Title: Rattus norvegicus Coagulation factor V (F5) [A0A0G2K3W2]

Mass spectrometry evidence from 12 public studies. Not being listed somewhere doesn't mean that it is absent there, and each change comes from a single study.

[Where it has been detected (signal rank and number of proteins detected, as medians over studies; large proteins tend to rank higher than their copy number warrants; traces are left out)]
blood — #110 of 1400 (1 study)
urine — #250 of 1900 (1 study)
cerebrospinal fluid — #170 of 730 (2 studies, 81 to 260)
liver — #2500 of 5200 (2 studies, 240 to 4800)
lung — #3100 of 7600 (2 studies, 2400 to 3900)
left atrium — #3000 of 5600 (1 study)
right atrium — #3500 of 5700 (1 study)

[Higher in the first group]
4 h after 13.5 min ischemia-reperfusion vs early time point, without preconditioning [left ventricular myocardium of adult male Sprague-Dawley rats]: 5.3× (n=8)
3 h after oleic acid vs before treatment [lung tissue of rats]: 2.8× (n=3)
cryoapplication spinal cord injury site vs intact (15 h) [spinal cord of adult Sprague-Dawley rats]: 7.7× (n=2)

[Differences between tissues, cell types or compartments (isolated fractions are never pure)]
defect callus with scaffold vs contralateral bone, non-diabetic rats, 21 days [femoral bone tissue of rats]: 1.9× lower (n=4)
defect callus with scaffold vs contralateral bone, diabetic rats, 21 days [femoral bone tissue of rats]: 2.2× lower (n=4)
lung vs kidney [Rattus norvegicus]: 3× higher (n=4)